Title: Staphylococcus aureus xpt – Xanthine phosphoribosyltransferase

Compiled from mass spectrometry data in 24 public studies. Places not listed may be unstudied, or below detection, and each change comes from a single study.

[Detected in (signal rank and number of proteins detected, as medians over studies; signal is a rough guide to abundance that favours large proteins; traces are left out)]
  cultured cells [#340 of 1300 (20 studies, middle half 230 to 520)]

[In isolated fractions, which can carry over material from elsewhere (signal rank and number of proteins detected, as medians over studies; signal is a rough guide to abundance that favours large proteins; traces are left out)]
  cultured cells, cytoplasm [#170 of 730 (1 study)]
  cultured cells, culture medium [#250 of 1400 (1 study)]

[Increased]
  Staphylococcus aureus Newman cells recovered from titanium discs after 24 h; nanopillar surface NW-850-5 vs smooth titanium control surface: 1.5× (n=3)
  ciprofloxacin-sensitive Staphylococcus aureus (strain NCTC 8325 background); A549 cell infection environment vs TSB medium: 1.5× (n=3)
  Staphylococcus aureus JE2 (MRSA) cultures grown on agar; growth in milk vs growth on BHI: 1.7× (n=5)
  Staphylococcus aureus JE2 (MRSA) cultures grown on agar; growth in milk vs growth on bovine serum: 2.4× (n=5)
  Staphylococcus aureus NCTC 8325 bacteria adhered to 3D-printed Ti-6Al-4V ELI surfaces for 8 h; TiO2 nanotube surface vs plain 3D-printed titanium surface: 2.8× (n=3)

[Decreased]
  S. aureus Newman cultured in TSB; crizotinib (0.5x MIC, 2 h) vs untreated: 1.8× (n=3)
  Staphylococcus aureus USA300 JE2 strains grown in Mueller-Hinton broth; monensin-resistant mutant 1 vs susceptible parent strain: 1.9× (n=2)
  Staphylococcus aureus USA300 JE2 strains grown in Mueller-Hinton broth; monensin-resistant mutant 2 vs susceptible parent strain: 2× (n=2)
  Staphylococcus aureus USA300 JE2 strains grown in Mueller-Hinton broth; monensin-resistant mutant 3 vs susceptible parent strain: 3.9× (n=2)
  Staphylococcus aureus USA300 JE2 strains grown in Mueller-Hinton broth; monensin-resistant mutant 4 vs susceptible parent strain: 2× (n=2)
  Staphylococcus aureus NCTC 8325 cultures in stationary growth phase; 3.13 µM I16 vs DMSO, stationary phase: 2× (n=3)
  cells of Staphylococcus aureus USA300 LAC grown in TSB; 16 h vs 3 h of growth: 1.7× (n=4)
  secreted proteins from Staphylococcus aureus USA300 LAC cultures grown in TSB; 6 h vs 3 h of growth: 2.9× (n=4)
  secreted proteins from Staphylococcus aureus USA300 LAC cultures grown in TSB; 16 h vs 3 h of growth: 6.5× (n=4)